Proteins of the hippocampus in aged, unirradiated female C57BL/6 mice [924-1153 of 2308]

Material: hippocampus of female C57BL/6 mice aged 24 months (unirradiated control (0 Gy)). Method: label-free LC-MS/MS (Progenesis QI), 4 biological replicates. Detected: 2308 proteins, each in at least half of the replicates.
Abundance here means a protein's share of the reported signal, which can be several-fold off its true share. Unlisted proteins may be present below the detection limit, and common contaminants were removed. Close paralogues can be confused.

924. Fus – MGI Symbol; 86 ppm
925. Crip2 – Cysteine-rich protein 2; 86 ppm
926. Tpt1 – Translationally-controlled tumor protein; 86 ppm
927. Tprg1l – Tumor protein p63-regulated gene 1-like protein; 85 ppm
928. Fdps – Farnesyl pyrophosphate synthase; 85 ppm
929. Pld3 – 5'-3' exonuclease PLD3; 85 ppm
930. Cp – MGI Symbol; 85 ppm
931. Nbea – Neurobeachin; 84 ppm
932. Aldh9a1 – 4-trimethylaminobutyraldehyde dehydrogenase; 84 ppm
933. Nap1l4 – Nucleosome assembly protein 1-like 4; 84 ppm
934. Pdcd6 – Programmed cell death protein 6; 84 ppm
935. Crk – Adapter molecule crk; 83 ppm
936. Kcna2/Kcna3/Kcna6/… – Potassium voltage-gated channel subfamily A member 2; 83 ppm
937. Mmut – Methylmalonyl-CoA mutase, mitochondrial; 83 ppm
938. Nt5c – 5'(3')-deoxyribonucleotidase, cytosolic type; 83 ppm
939. Hibch – 3-hydroxyisobutyryl-CoA hydrolase, mitochondrial; 83 ppm
940. Diras2 – GTP-binding protein Di-Ras2; 83 ppm
941. Gpr37l1 – G-protein coupled receptor 37-like 1; 83 ppm
942. Gak – MGI Symbol; 82 ppm
943. Psmb3 – Proteasome subunit beta type-3; 82 ppm
944. Prpsap2 – Phosphoribosyl pyrophosphate synthase-associated protein 2; 82 ppm
945. Ndufb6 – NADH dehydrogenase [ubiquinone] 1 beta subcomplex subunit 6; 81 ppm
946. Tsn – Translin; 81 ppm
947. Dtd1 – D-aminoacyl-tRNA deacylase 1; 81 ppm
948. Prkcsh – Glucosidase 2 subunit beta; 81 ppm
949. Acadvl – Very long-chain specific acyl-CoA dehydrogenase, mitochondrial; 81 ppm
950. Madd – MGI Symbol; 80 ppm
951. Pip4k2c – Phosphatidylinositol 5-phosphate 4-kinase type-2 gamma; 80 ppm
952. Atp6v1g1 – V-type proton ATPase subunit G 1; 80 ppm
953. Atp6v1h – MGI Symbol; 79 ppm
954. Myl9 – Myosin regulatory light polypeptide 9; 79 ppm
955. Pck2 – MGI Symbol; 79 ppm
956. Itpr1/Itpr2/Fat4 – Inositol 1,4,5-trisphosphate-gated calcium channel ITPR1; 79 ppm
957. Sec14l2 – SEC14-like protein 2; 79 ppm
958. Prkacb – cAMP-dependent protein kinase catalytic subunit beta; 79 ppm
959. Cops3 – COP9 signalosome complex subunit 3; 78 ppm
960. Uchl3/Uchl4 – Ubiquitin carboxyl-terminal hydrolase isozyme L3; 78 ppm
961. Rps25 – Small ribosomal subunit protein eS25; 78 ppm
962. Mat2a/Mat1a – S-adenosylmethionine synthase isoform type-2; 78 ppm
963. Rgs7 – Regulator of G-protein signaling 7; 78 ppm
964. Ddost – Dolichyl-diphosphooligosaccharide--protein glycosyltransferase 48 kDa subunit; 78 ppm
965. Rtcb – RNA-splicing ligase RtcB homolog; 78 ppm
966. Psmc5 – 26S proteasome regulatory subunit 8; 77 ppm
967. Gsk3b – Glycogen synthase kinase-3 beta; 77 ppm
968. Get3 – ATPase GET3; 77 ppm
969. Tecr – Very-long-chain enoyl-CoA reductase; 77 ppm
970. Hdgf – Hepatoma-derived growth factor; 76 ppm
971. Anxa4 – Annexin A4; 76 ppm
972. Pabpc1 – Polyadenylate-binding protein 1; 76 ppm
973. Cmtm5 – CKLF-like MARVEL transmembrane domain-containing protein 5; 76 ppm
974. Mtx1 – MGI Symbol; 76 ppm
975. Rap1b – Ras-related protein Rap-1b; 76 ppm
976. Gle1 – mRNA export factor GLE1; 76 ppm
977. Grb2 – Growth factor receptor-bound protein 2; 76 ppm
978. Syt7 – Synaptotagmin-7; 75 ppm
979. Slc7a14 – Solute carrier family 7 member 14; 75 ppm
980. Nudc – Nuclear migration protein nudC; 75 ppm
981. Gphn – Gephyrin; 75 ppm
982. Rps2 – Small ribosomal subunit protein uS5; 75 ppm
983. Rps14 – Small ribosomal subunit protein uS11; 75 ppm
984. Pi4ka – MGI Symbol; 75 ppm
985. Rps18 – Small ribosomal subunit protein uS13; 75 ppm
986. Txnrd1 – Thioredoxin reductase 1, cytoplasmic; 75 ppm
987. Rplp2 – Large ribosomal subunit protein P2; 74 ppm
988. Ttyh1 – Protein tweety homolog 1; 74 ppm
989. Map2k4 – Dual specificity mitogen-activated protein kinase kinase 4; 74 ppm
990. Kif1b – Kinesin-like protein KIF1B; 74 ppm
991. Ptpn11 – Tyrosine-protein phosphatase non-receptor type 11; 74 ppm
992. Coq9 – Ubiquinone biosynthesis protein COQ9, mitochondrial; 74 ppm
993. Rgs6 – MGI Symbol; 73 ppm
994. Wars1 – Tryptophan--tRNA ligase, cytoplasmic; 73 ppm
995. Cdk5 – Cyclin-dependent kinase 5; 73 ppm
996. Paics – Bifunctional phosphoribosylaminoimidazole carboxylase/phosphoribosylaminoimidazole succinocarboxamide synthetase; 73 ppm
997. Myo5a – Unconventional myosin-Va; 73 ppm
998. Psmd11 – 26S proteasome non-ATPase regulatory subunit 11; 72 ppm
999. Lonp1 – Lon protease homolog, mitochondrial; 72 ppm
1000. Slc17a6 – MGI Symbol; 72 ppm
1001. Cryz – Quinone oxidoreductase; 72 ppm
1002. Snap47 – Synaptosomal-associated protein 47; 72 ppm
1003. Gna13/Gna12 – Guanine nucleotide-binding protein subunit alpha-13; 72 ppm
1004. Dnpep – Aspartyl aminopeptidase; 72 ppm
1005. Ube2k – Ubiquitin-conjugating enzyme E2 K; 72 ppm
1006. Scp2 – Sterol carrier protein 2; 72 ppm
1007. Gmfg – Glia maturation factor gamma; 72 ppm
1008. Uso1 – General vesicular transport factor p115; 71 ppm
1009. Hras – GTPase HRas; 71 ppm
1010. Pa2g4 – Proliferation-associated protein 2G4; 71 ppm
1011. Grm3 – Metabotropic glutamate receptor 3; 71 ppm
1012. Atcay – Caytaxin; 71 ppm
1013. Erp29 – Endoplasmic reticulum resident protein 29; 71 ppm
1014. Pip4k2a – Phosphatidylinositol 5-phosphate 4-kinase type-2 alpha; 71 ppm
1015. Rps10 – Small ribosomal subunit protein eS10; 70 ppm
1016. Ptk2b – Protein-tyrosine kinase 2-beta; 70 ppm
1017. Hsd17b4 – Peroxisomal multifunctional enzyme type 2; 70 ppm
1018. Atp6ap1 – V-type proton ATPase subunit S1; 70 ppm
1019. Rbbp9 – Serine hydrolase RBBP9; 70 ppm
1020. Impact – Protein IMPACT; 70 ppm
1021. Cops5 – COP9 signalosome complex subunit 5; 70 ppm
1022. Pacsin2 – MGI Symbol; 70 ppm
1023. Rpl13a – Large ribosomal subunit protein uL13; 69 ppm
1024. Pclo – Protein piccolo; 69 ppm
1025. Apmap – Adipocyte plasma membrane-associated protein; 69 ppm
1026. Rab8b/Rassf3 – Ras-related protein Rab-8B; 69 ppm
1027. Slc6a7 – Sodium-dependent proline transporter; 69 ppm
1028. Snx1 – MGI Symbol; 69 ppm
1029. Rab31 – Ras-related protein Rab-31; 69 ppm
1030. Pcdh1 – MGI Symbol; 69 ppm
1031. Psmd12 – 26S proteasome non-ATPase regulatory subunit 12; 69 ppm
1032. Srsf2 – Serine/arginine-rich splicing factor 2; 69 ppm
1033. Lxn – Latexin; 68 ppm
1034. Fxyd6 – FXYD domain-containing ion transport regulator 6; 68 ppm
1035. Eif4b – Eukaryotic translation initiation factor 4B; 68 ppm
1036. Rpl4/Prkra – Large ribosomal subunit protein uL4; 68 ppm
1037. Chchd6 – MICOS complex subunit Mic25; 68 ppm
1038. C2cd2l – Phospholipid transfer protein C2CD2L; 67 ppm
1039. Ahcyl2 – MGI Symbol; 67 ppm
1040. Slc25a23 – Mitochondrial adenyl nucleotide antiporter SLC25A23; 67 ppm
1041. Srrt – MGI Symbol; 67 ppm
1042. Nrxn1 – Neurexin-1; 66 ppm
1043. Lin7c – Protein lin-7 homolog C; 66 ppm
1044. Nampt – Nicotinamide phosphoribosyltransferase; 66 ppm
1045. Rps13 – Small ribosomal subunit protein uS15; 66 ppm
1046. Sec22b – Vesicle-trafficking protein SEC22b; 66 ppm
1047. Rpl7 – Large ribosomal subunit protein uL30; 66 ppm
1048. Stk39 – STE20/SPS1-related proline-alanine-rich protein kinase; 65 ppm
1049. Srm – Spermidine synthase; 65 ppm
1050. Ociad2 – OCIA domain-containing protein 2; 65 ppm
1051. Ppm1h – Protein phosphatase 1H; 65 ppm
1052. Tollip – Toll-interacting protein; 65 ppm
1053. Isoc2a – Isochorismatase domain-containing protein 2A; 65 ppm
1054. Wasf1/Wasf2 – Actin-binding protein WASF1; 65 ppm
1055. Cyb5a – MGI Symbol; 64 ppm
1056. Plpbp – Pyridoxal phosphate homeostasis protein; 64 ppm
1057. Sgta – Small glutamine-rich tetratricopeptide repeat-containing protein alpha; 64 ppm
1058. Psmc2 – 26S proteasome regulatory subunit 7; 64 ppm
1059. Kbtbd11 – Kelch repeat and BTB domain-containing protein 11; 64 ppm
1060. Psmb6 – Proteasome subunit beta type-6; 64 ppm
1061. Fkbp8 – Peptidyl-prolyl cis-trans isomerase FKBP8; 64 ppm
1062. Fkbp2 – Peptidyl-prolyl cis-trans isomerase FKBP2; 64 ppm
1063. Ndufab1 – Acyl carrier protein, mitochondrial; 64 ppm
1064. Cntn2 – Contactin-2; 63 ppm
1065. Cpne4 – Copine-4; 63 ppm
1066. Ccny – Cyclin-Y; 63 ppm
1067. Cdc42 – Cell division control protein 42 homolog; 63 ppm
1068. Itpka – Inositol-trisphosphate 3-kinase A; 63 ppm
1069. Actn4 – Alpha-actinin-4; 62 ppm
1070. Ogdh – 2-oxoglutarate dehydrogenase complex component E1; 62 ppm
1071. Psmd13 – 26S proteasome non-ATPase regulatory subunit 13; 62 ppm
1072. Gstz1 – Maleylacetoacetate isomerase; 62 ppm
1073. Padi2 – Protein-arginine deiminase type-2; 62 ppm
1074. G6pdx – Glucose-6-phosphate 1-dehydrogenase X; 62 ppm
1075. Cars1 – Cysteine--tRNA ligase, cytoplasmic; 62 ppm
1076. Tecpr1 – Tectonin beta-propeller repeat-containing protein 1; 61 ppm
1077. Dmtn – Dematin; 61 ppm
1078. Stam2 – Signal transducing adapter molecule 2; 61 ppm
1079. Camk1d – Calcium/calmodulin-dependent protein kinase type 1D; 61 ppm
1080. Clpp – ATP-dependent Clp protease proteolytic subunit, mitochondrial; 61 ppm
1081. Rdx – Radixin; 61 ppm
1082. Jup – Junction plakoglobin; 61 ppm
1083. Wfs1 – Wolframin; 61 ppm
1084. Cops2 – COP9 signalosome complex subunit 2; 60 ppm
1085. Slc38a3 – Sodium-coupled neutral amino acid transporter 3; 60 ppm
1086. Scai – Protein SCAI; 60 ppm
1087. Nrn1 – Neuritin; 60 ppm
1088. Rpl17 – Large ribosomal subunit protein uL22; 60 ppm
1089. Ap3m2/Ap3m1 – AP-3 complex subunit mu-2; 59 ppm
1090. Csde1 – Cold shock domain-containing protein E1; 59 ppm
1091. Stx7 – MGI Symbol; 59 ppm
1092. Cops7a – COP9 signalosome complex subunit 7a; 59 ppm
1093. Gspt1/Gspt2 – Eukaryotic peptide chain release factor GTP-binding subunit ERF3A; 58 ppm
1094. Cdipt – CDP-diacylglycerol--inositol 3-phosphatidyltransferase; 58 ppm
1095. Agl – MGI Symbol; 58 ppm
1096. Stoml2 – Stomatin-like protein 2, mitochondrial; 58 ppm
1097. Dlg4 – MGI Symbol; 58 ppm
1098. Prnp – Major prion protein; 58 ppm
1099. Pgls – 6-phosphogluconolactonase; 58 ppm
1100. Pdap1 – 28 kDa heat- and acid-stable phosphoprotein; 58 ppm
1101. Pnpo – Pyridoxine-5'-phosphate oxidase; 57 ppm
1102. Apex1 – DNA repair nuclease/redox regulator APEX1; 57 ppm
1103. Pzp – MGI Symbol; 57 ppm
1104. Mtcl3/Mtcl2 – Microtubule cross-linking factor 3; 57 ppm
1105. Plppr4 – Phospholipid phosphatase-related protein type 4; 56 ppm
1106. Rpl11 – Large ribosomal subunit protein uL5; 56 ppm
1107. Eprs1 – Bifunctional glutamate/proline--tRNA ligase; 56 ppm
1108. Rpl8 – Large ribosomal subunit protein uL2; 56 ppm
1109. Sfpq – Splicing factor, proline- and glutamine-rich; 56 ppm
1110. Rnh1 – Ribonuclease inhibitor; 56 ppm
1111. Rap2b – Ras-related protein Rap-2b; 56 ppm
1112. RTRAF – RNA transcription, translation and transport factor protein; 56 ppm
1113. Pdk2 – [Pyruvate dehydrogenase (acetyl-transferring)] kinase isozyme 2, mitochondrial; 56 ppm
1114. Ppp2r5b – Serine/threonine-protein phosphatase 2A 56 kDa regulatory subunit beta isoform; 56 ppm
1115. Alad – Delta-aminolevulinic acid dehydratase; 56 ppm
1116. Comtd1 – Catechol O-methyltransferase domain-containing protein 1; 55 ppm
1117. Wdr37 – WD repeat-containing protein 37; 55 ppm
1118. Gpx1 – Glutathione peroxidase 1; 55 ppm
1119. Nadk2 – MGI Symbol; 55 ppm
1120. Mcts1/Mcts2 – Malignant T-cell-amplified sequence 1; 55 ppm
1121. Arl3 – ADP-ribosylation factor-like protein 3; 55 ppm
1122. Ppfia3 – Liprin-alpha-3; 55 ppm
1123. Anln – Anillin; 55 ppm
1124. Bri3bp – BRI3-binding protein; 55 ppm
1125. Pde1a/Pde1c – Dual specificity calcium/calmodulin-dependent 3',5'-cyclic nucleotide phosphodiesterase 1A; 55 ppm
1126. Uqcr10 – Cytochrome b-c1 complex subunit 9; 55 ppm
1127. Sort1 – Sortilin; 55 ppm
1128. Lamp1 – Lysosome-associated membrane glycoprotein 1; 55 ppm
1129. Pacs1 – Phosphofurin acidic cluster sorting protein 1; 55 ppm
1130. Dcps – m7GpppX diphosphatase; 54 ppm
1131. Cat – Catalase; 54 ppm
1132. Gabarapl2/Gabarap – Gamma-aminobutyric acid receptor-associated protein-like 2; 54 ppm
1133. Ddx1 – ATP-dependent RNA helicase DDX1; 54 ppm
1134. Guk1 – Guanylate kinase; 54 ppm
1135. Tmx4 – Thioredoxin-related transmembrane protein 4; 54 ppm
1136. Psmd4 – 26S proteasome non-ATPase regulatory subunit 4; 54 ppm
1137. Alg2 – Alpha-1,3/1,6-mannosyltransferase ALG2; 54 ppm
1138. Synpr – Synaptoporin; 54 ppm
1139. Gng4 – Guanine nucleotide-binding protein G(I)/G(S)/G(O) subunit gamma-4; 54 ppm
1140. Sv2c – Synaptic vesicle glycoprotein 2C; 53 ppm
1141. Abi1 – MGI Symbol; 53 ppm
1142. Mtch1 – Mitochondrial carrier homolog 1; 53 ppm
1143. Ehd4 – EH domain-containing protein 4; 53 ppm
1144. Dusp3 – Dual specificity protein phosphatase 3; 53 ppm
1145. Hint3 – Adenosine 5'-monophosphoramidase HINT3; 53 ppm
1146. Erlin2/Erlin1 – Erlin-2; 53 ppm
1147. Nae1 – NEDD8-activating enzyme E1 regulatory subunit; 53 ppm
1148. Lmnb1 – Lamin-B1; 52 ppm
1149. Acadm – Medium-chain specific acyl-CoA dehydrogenase, mitochondrial; 52 ppm
1150. Cnr1 – Cannabinoid receptor 1; 52 ppm
1151. Scg2 – Secretogranin-2; 52 ppm
1152. Tceal6 – MGI Symbol; 52 ppm
1153. Khsrp – Far upstream element-binding protein 2; 52 ppm